## CALM1 – Calmodulin 1, Chlorocebus sabaeus

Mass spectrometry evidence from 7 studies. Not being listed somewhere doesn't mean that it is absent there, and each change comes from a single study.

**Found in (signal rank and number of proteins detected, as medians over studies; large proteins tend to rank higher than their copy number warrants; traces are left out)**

- Vero E6 cells (Chlorocebus sabaeus with Severe acute respiratory syndrome coronavirus 2)	#100 of 2900 (6 studies, 59 to 990)
- COS-7 cells	#490 of 7900 (1 study)
- Vero E6 cells	#1500 of 5100 (2 studies, 1300 to 1700)